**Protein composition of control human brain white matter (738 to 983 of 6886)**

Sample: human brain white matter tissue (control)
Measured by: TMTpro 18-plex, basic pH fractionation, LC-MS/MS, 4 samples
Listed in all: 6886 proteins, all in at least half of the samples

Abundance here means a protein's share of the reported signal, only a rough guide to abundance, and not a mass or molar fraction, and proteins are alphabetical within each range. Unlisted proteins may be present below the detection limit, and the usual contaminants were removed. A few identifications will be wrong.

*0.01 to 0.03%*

| gene name | accession | protein |
| --- | --- | --- |
| A0A1W2PNV4 | A0A1W2PNV4 | Actin-related protein 2/3 complex subunit 1A |
| ABCA2 | A0A087WXK5 | ATP-binding cassette sub-family A member 2 |
| ABLIM2 | F5GYR0 | Actin-binding LIM protein 2 |
| ACO1 | P21399 | Cytoplasmic aconitate hydratase |
| ACTR10 | Q9NZ32 | Actin-related protein 10 |
| ACTR2 | P61160 | Actin-related protein 2 |
| ADAM10 | O14672 | Disintegrin and metalloproteinase domain-containing protein 10 |
| ADAR | P55265 | Double-stranded RNA-specific adenosine deaminase |
| AGPAT4 | Q9NRZ5 | 1-acyl-sn-glycerol-3-phosphate acyltransferase delta |
| AIFM1 | O95831 | Apoptosis-inducing factor 1, mitochondrial |
| AK3 | Q9UIJ7 | GTP:AMP phosphotransferase AK3, mitochondrial |
| ALAD | P13716 | Delta-aminolevulinic acid dehydratase |
| ALCAM | Q13740 | CD166 antigen |
| ANXA2 | P07355 | Annexin A2 |
| APMAP | Q9HDC9 | Adipocyte plasma membrane-associated protein |
| ARCN1 | P48444 | Coatomer subunit delta |
| ARHGEF7 | A0A2R8YG42 | Rho guanine nucleotide exchange factor 7 |
| ARRB1 | P49407 | Beta-arrestin-1 |
| ATP5MG | O75964 | ATP synthase F(0) complex subunit g, mitochondrial |
| ATP6V1D | Q9Y5K8 | V-type proton ATPase subunit D |
| ATP6V1G2 | O95670 | V-type proton ATPase subunit G 2 |
| ATP8A1 | Q9Y2Q0 | Phospholipid-transporting ATPase IA |
| AUH | Q13825 | Methylglutaconyl-CoA hydratase, mitochondrial |
| BLVRB | P30043 | Flavin reductase (NADPH) |
| BRAF | H7C560 | Serine/threonine-protein kinase B-raf |
| CAMK1 | Q14012 | Calcium/calmodulin-dependent protein kinase type 1 |
| CAPNS1 | P04632 | Calpain small subunit 1 |
| CAPZA1 | P52907 | F-actin-capping protein subunit alpha-1 |
| CARS1 | B4DKY1 | Cysteinyl-tRNA synthetase |
| CASKIN1 | Q8WXD9 | Caskin-1 |
| CAT | P04040 | Catalase |
| CDC42BPB | Q9Y5S2 | Serine/threonine-protein kinase MRCK beta |
| CDH2 | P19022 | Cadherin-2 |
| CEP170B | Q9Y4F5 | Centrosomal protein of 170 kDa protein B |
| CIT | A0A7I2V4A6 | Citron Rho-interacting kinase |
| CNOT1 | A5YKK6 | CCR4-NOT transcription complex subunit 1 |
| CNTN2 | A0A1W2PQ11 | Contactin-2 |
| COL4A2 | P08572 | Collagen alpha-2(IV) chain |
| COMT | P21964 | Catechol O-methyltransferase |
| COPB2 | H0Y938 | Coatomer subunit beta' |
| COPS2 | P61201 | COP9 signalosome complex subunit 2 |
| COPS4 | Q9BT78 | COP9 signalosome complex subunit 4 |
| COPS6 | E7EM64 | COP9 signalosome complex subunit 6 |
| CORO1C | Q9ULV4 | Coronin-1C |
| CORO2B | Q9UQ03 | Coronin-2B |
| CPLX2 | Q6PUV4 | Complexin-2 |
| CRAT | P43155 | Carnitine O-acetyltransferase |
| CRIP2 | P52943 | Cysteine-rich protein 2 |
| CSE1L | P55060 | Exportin-2 |
| CSNK2A1 | E7EU96 | Casein kinase II subunit alpha |
| CTNND1 | C9JZR2 | Catenin delta-1 |
| CUL1 | Q13616 | Cullin-1 |
| CUL2 | Q13617 | Cullin-2 |
| CYB5R1 | Q9UHQ9 | NADH-cytochrome b5 reductase 1 |
| DAAM2 | A0A0J9YYF7 | Disheveled-associated activator of morphogenesis 2 |
| DBN1 | Q16643 | Drebrin |
| DBNL | Q9UJU6 | Drebrin-like protein |
| DDX3X | O00571 | ATP-dependent RNA helicase DDX3X |
| DGLUCY | Q7Z3D6 | D-glutamate cyclase, mitochondrial |
| DLST | P36957 | Dihydrolipoyllysine-residue succinyltransferase component of 2-oxoglutarate dehydrogenase complex, mitochondrial |
| DNAJA2 | O60884 | DnaJ homolog subfamily A member 2 |
| DNAJA4 | Q8WW22 | DnaJ homolog subfamily A member 4 |
| DOCK3 | Q8IZD9 | Dedicator of cytokinesis protein 3 |
| DOCK4 | Q8N1I0 | Dedicator of cytokinesis protein 4 |
| DOCK5 | Q9H7D0 | Dedicator of cytokinesis protein 5 |
| DUSP3 | P51452 | Dual specificity protein phosphatase 3 |
| ECPAS | J3KN16 | Proteasome adapter and scaffold protein ECM29 |
| EFHD2 | Q96C19 | EF-hand domain-containing protein D2 |
| EFTUD2 | Q15029 | 116 kDa U5 small nuclear ribonucleoprotein component |
| EIF4G1 | E7EX73 | Eukaryotic translation initiation factor 4 gamma 1 |
| EIF4G2 | D3DQV9 | Eukaryotic translation initiation factor 4 gamma 2 |
| ELMO1 | Q92556 | Engulfment and cell motility protein 1 |
| ENDOD1 | O94919 | Endonuclease domain-containing 1 protein |
| ENOPH1 | Q9UHY7 | Enolase-phosphatase E1 |
| EPHA4 | P54764 | Ephrin type-A receptor 4 |
| ERC2 | O15083 | ERC protein 2 |
| ESD | P10768 | S-formylglutathione hydrolase |
| ESYT1 | Q9BSJ8 | Extended synaptotagmin-1 |
| ETF1 | P62495 | Eukaryotic peptide chain release factor subunit 1 |
| EZR | P15311 | Ezrin |
| FABP3 | P05413 | Fatty acid-binding protein, heart |
| FERMT2 | Q96AC1 | Fermitin family homolog 2 |
| FLOT1 | O75955 | Flotillin-1 |
| GABRA1 | P14867 | Gamma-aminobutyric acid receptor subunit alpha-1 |
| GAD2 | Q05329 | Glutamate decarboxylase 2 |
| GJA1 | P17302 | Gap junction alpha-1 protein |
| GLIPR2 | Q9H4G4 | Golgi-associated plant pathogenesis-related protein 1 |
| GLTP | Q9NZD2 | Glycolipid transfer protein |
| GNA11 | P29992 | Guanine nucleotide-binding protein subunit alpha-11 |
| GNA13 | Q14344 | Guanine nucleotide-binding protein subunit alpha-13 |
| GNAI1 | P63096 | Guanine nucleotide-binding protein G(i) subunit alpha-1 |
| GNAZ | P19086 | Guanine nucleotide-binding protein G(z) subunit alpha |
| GNG7 | O60262 | Guanine nucleotide-binding protein G(I)/G(S)/G(O) subunit gamma-7 |
| GPHN | Q9NQX3 | Gephyrin |
| GPM6A | P51674 | Neuronal membrane glycoprotein M6-a |
| GRHPR | Q9UBQ7 | Glyoxylate reductase/hydroxypyruvate reductase |
| GRK2 | P25098 | Beta-adrenergic receptor kinase 1 |
| GSK3A | P49840 | Glycogen synthase kinase-3 alpha |
| GSPT1 | P15170 | Eukaryotic peptide chain release factor GTP-binding subunit ERF3A |
| GSTM1 | P09488 | Glutathione S-transferase Mu 1 |
| HACD3 | Q9P035 | Very-long-chain (3R)-3-hydroxyacyl-CoA dehydratase 3 |
| HARS1 | A0A6Q8PHA5 | Histidine--tRNA ligase, cytoplasmic |
| HBD | P02042 | Hemoglobin subunit delta |
| HDLBP | A0A024R4E5 | High density lipoprotein binding protein (Vigilin), isoform CRA_a |
| HECTD4 | J3KPF0 | Probable E3 ubiquitin-protein ligase HECTD4 |
| HIBADH | P31937 | 3-hydroxyisobutyrate dehydrogenase, mitochondrial |
| HIP1 | O00291 | Huntingtin-interacting protein 1 |
| HNRNPA3 | P51991 | Heterogeneous nuclear ribonucleoprotein A3 |
| HNRNPL | P14866 | Heterogeneous nuclear ribonucleoprotein L |
| HP1BP3 | Q5SSJ5 | Heterochromatin protein 1-binding protein 3 |
| HSD17B10 | Q99714 | 3-hydroxyacyl-CoA dehydrogenase type-2 |
| ILF2 | Q12905 | Interleukin enhancer-binding factor 2 |
| ILF3 | Q12906 | Interleukin enhancer-binding factor 3 |
| INPP4A | Q96PE3 | Inositol polyphosphate-4-phosphatase type I A |
| IQGAP1 | P46940 | Ras GTPase-activating-like protein IQGAP1 |
| KCNA2 | P16389 | Potassium voltage-gated channel subfamily A member 2 |
| KCNAB2 | A0A5F9UN28 | K(+) channel subunit beta-2 |
| KIAA0513 | O60268 | Uncharacterized protein KIAA0513 |
| LAMA5 | O15230 | Laminin subunit alpha-5 |
| LANCL2 | Q9NS86 | LanC-like protein 2 |
| LARP1 | Q6PKG0 | La-related protein 1 |
| LGI1 | O95970 | Leucine-rich glioma-inactivated protein 1 |
| LIPE | Q05469 | Hormone-sensitive lipase |
| LRRC8A | Q8IWT6 | Volume-regulated anion channel subunit LRRC8A |
| MAOA | P21397 | Amine oxidase [flavin-containing] A |
| MAPK10 | A0A286YEX7 | Mitogen-activated protein kinase |
| MARS1 | P56192 | Methionine--tRNA ligase, cytoplasmic |
| MAT2A | P31153 | S-adenosylmethionine synthase isoform type-2 |
| MCCC2 | Q9HCC0 | Methylcrotonoyl-CoA carboxylase beta chain, mitochondrial |
| ME2 | P23368 | NAD-dependent malic enzyme, mitochondrial |
| MFN2 | O95140 | Mitofusin-2 |
| MGLL | Q99685 | Monoglyceride lipase |
| MIF | P14174 | Macrophage migration inhibitory factor |
| MINK1 | Q8N4C8 | Misshapen-like kinase 1 |
| MPRIP | A0A494BZV2 | Myosin phosphatase Rho-interacting protein |
| MYEF2 | Q9P2K5 | Myelin expression factor 2 |
| MYH11 | P35749 | Myosin-11 |
| NAMPT | P43490 | Nicotinamide phosphoribosyltransferase |
| NAXD | Q8IW45 | ATP-dependent (S)-NAD(P)H-hydrate dehydratase |
| NAXE | Q8NCW5 | NAD(P)H-hydrate epimerase |
| NCALD | P61601 | Neurocalcin-delta |
| NCEH1 | A0A0A0MTJ9 | Neutral cholesterol ester hydrolase 1 |
| NDRG3 | Q9UGV2 | Protein NDRG3 |
| NDUFB3 | O43676 | NADH dehydrogenase [ubiquinone] 1 beta subcomplex subunit 3 |
| NDUFS5 | O43920 | NADH dehydrogenase [ubiquinone] iron-sulfur protein 5 |
| NDUFS7 | O75251 | NADH dehydrogenase [ubiquinone] iron-sulfur protein 7, mitochondrial |
| NID1 | P14543 | Nidogen-1 |
| NIPSNAP2 | O75323 | Protein NipSnap homolog 2 |
| NRXN3 | A0A0U1RQC5 | Neurexin-3-beta |
| NT5DC1 | Q5TFE4 | 5'-nucleotidase domain-containing protein 1 |
| OGT | O15294 | UDP-N-acetylglucosamine--peptide N-acetylglucosaminyltransferase 110 kDa subunit |
| PA2G4 | Q9UQ80 | Proliferation-associated protein 2G4 |
| PABPC1 | H0YAR2 | Polyadenylate-binding protein 1 |
| PACS1 | Q6VY07 | Phosphofurin acidic cluster sorting protein 1 |
| PAICS | P22234 | Bifunctional phosphoribosylaminoimidazole carboxylase/phosphoribosylaminoimidazole succinocarboxamide synthetase |
| PAK1 | Q13153 | Serine/threonine-protein kinase PAK 1 |
| PALM | O75781 | Paralemmin-1 |
| PANK4 | Q9NVE7 | 4'-phosphopantetheine phosphatase |
| PCBP2 | Q15366 | Poly(rC)-binding protein 2 |
| PCCA | P05165 | Propionyl-CoA carboxylase alpha chain, mitochondrial |
| PCYT2 | Q99447 | Ethanolamine-phosphate cytidylyltransferase |
| PDE2A | O00408 | cGMP-dependent 3',5'-cyclic phosphodiesterase |
| PFKFB2 | O60825 | 6-phosphofructo-2-kinase/fructose-2,6-bisphosphatase 2 |
| PHYHIP | Q92561 | Phytanoyl-CoA hydroxylase-interacting protein |
| PIP5K1C | O60331 | Phosphatidylinositol 4-phosphate 5-kinase type-1 gamma |
| PLCD1 | P51178 | 1-phosphatidylinositol 4,5-bisphosphate phosphodiesterase delta-1 |
| PLXNA1 | Q9UIW2 | Plexin-A1 |
| PMP2 | P02689 | Myelin P2 protein |
| PMPCA | Q10713 | Mitochondrial-processing peptidase subunit alpha |
| PPFIA3 | O75145 | Liprin-alpha-3 |
| PPP2R2A | P63151 | Serine/threonine-protein phosphatase 2A 55 kDa regulatory subunit B alpha isoform |
| PPP2R5D | Q14738 | Serine/threonine-protein phosphatase 2A 56 kDa regulatory subunit delta isoform |
| PRKACA | P17612 | cAMP-dependent protein kinase catalytic subunit alpha |
| PRKCG | P05129 | Protein kinase C gamma type |
| PRKCSH | K7ELL7 | Glucosidase 2 subunit beta |
| PSMA6 | P60900 | Proteasome subunit alpha type-6 |
| PSMB5 | P28074 | Proteasome subunit beta type-5 |
| PSMC2 | P35998 | 26S proteasome regulatory subunit 7 |
| PSMD12 | O00232 | 26S proteasome non-ATPase regulatory subunit 12 |
| PTGDS | P41222 | Prostaglandin-H2 D-isomerase |
| PTGR1 | Q14914 | Prostaglandin reductase 1 |
| PTPA | Q15257 | Serine/threonine-protein phosphatase 2A activator |
| RAB11B | Q15907 | Ras-related protein Rab-11B |
| RAB1A | P62820 | Ras-related protein Rab-1A |
| RAB1B | Q9H0U4 | Ras-related protein Rab-1B |
| RABGAP1 | Q9Y3P9 | Rab GTPase-activating protein 1 |
| RAC1 | P63000 | Ras-related C3 botulinum toxin substrate 1 |
| RACK1 | P63244 | Small ribosomal subunit protein RACK1 |
| RAN | P62826 | GTP-binding nuclear protein Ran |
| RAP2A | P10114 | Ras-related protein Rap-2a |
| RARS1 | P54136 | Arginine--tRNA ligase, cytoplasmic |
| RDX | A0A2R8Y5S7 | Radixin |
| RGS7 | P49802 | Regulator of G-protein signaling 7 |
| RHOB | P62745 | Rho-related GTP-binding protein RhoB |
| RPL6 | Q02878 | Large ribosomal subunit protein eL6 |
| RPL7A | P62424 | Large ribosomal subunit protein eL8 |
| RPS11 | P62280 | Small ribosomal subunit protein uS17 |
| RPS18 | P62269 | Small ribosomal subunit protein uS13 |
| RPS2 | P15880 | Small ribosomal subunit protein uS5 |
| S100A1 | P23297 | Protein S100-A1 |
| SACM1L | A0A5F9ZHN7 | Phosphatidylinositol-3-phosphatase SAC1 |
| SBDS | Q9Y3A5 | Ribosome maturation protein SBDS |
| SCAI | Q8N9R8 | Protein SCAI |
| SCCPDH | Q8NBX0 | Saccharopine dehydrogenase-like oxidoreductase |
| SEC24C | P53992 | Protein transport protein Sec24C |
| SFXN3 | A0A1P0AYU5 | Sidoreflexin |
| SH3BGRL | O75368 | Adapter SH3BGRL |
| SH3GL3 | Q99963 | Endophilin-A3 |
| SH3GLB2 | B7ZC38 | Endophilin-B2 |
| SHANK3 | Q9BYB0 | SH3 and multiple ankyrin repeat domains protein 3 |
| SLC44A1 | Q8WWI5 | Choline transporter-like protein 1 |
| SLC4A4 | Q9Y6R1 | Electrogenic sodium bicarbonate cotransporter 1 |
| SLC6A1 | A0A2R8YDD5 | Transporter |
| SND1 | Q7KZF4 | Staphylococcal nuclease domain-containing protein 1 |
| SNRNP200 | O75643 | U5 small nuclear ribonucleoprotein 200 kDa helicase |
| SNTA1 | Q13424 | Alpha-1-syntrophin |
| SNX1 | Q13596 | Sorting nexin-1 |
| SOGA3 | E9PJP2 | Protein SOGA3 |
| SORBS1 | Q9BX66 | Sorbin and SH3 domain-containing protein 1 |
| SORD | Q00796 | Sorbitol dehydrogenase |
| STRAP | Q9Y3F4 | Serine-threonine kinase receptor-associated protein |
| SYNPO | Q8N3V7 | Synaptopodin |
| TAGLN | Q01995 | Transgelin |
| TINAGL1 | Q9GZM7 | Tubulointerstitial nephritis antigen-like |
| TJP1 | G3V1L9 | Tight junction protein ZO-1 |
| TNPO1 | Q92973 | Transportin-1 |
| TPM1 | H0YK48 | Tropomyosin alpha-1 chain |
| TPR | P12270 | Nucleoprotein TPR |
| TUBA8 | C9J2C0 | Tubulin alpha chain |
| TXNL1 | O43396 | Thioredoxin-like protein 1 |
| UBE2V2 | Q15819 | Ubiquitin-conjugating enzyme E2 variant 2 |
| UGGT1 | Q9NYU2 | UDP-glucose:glycoprotein glucosyltransferase 1 |
| UNC13A | F8W0P6 | Protein unc-13 homolog A |
| UPF1 | Q92900 | Regulator of nonsense transcripts 1 |
| USO1 | O60763 | General vesicular transport factor p115 |
| UTRN | P46939 | Utrophin |
| VAT1 | Q99536 | Synaptic vesicle membrane protein VAT-1 homolog |
| VPS26A | O75436 | Vacuolar protein sorting-associated protein 26A |
| VPS26B | Q4G0F5 | Vacuolar protein sorting-associated protein 26B |
| VPS50 | Q96JG6 | Syndetin |
| WASHC5 | Q12768 | WASH complex subunit 5 |
| WBP2 | Q969T9 | WW domain-binding protein 2 |
| WDFY3 | Q8IZQ1 | WD repeat and FYVE domain-containing protein 3 |
| WDR44 | Q5JSH3 | WD repeat-containing protein 44 |
| XPOT | O43592 | Exportin-T |
| YKT6 | O15498 | Synaptobrevin homolog YKT6 |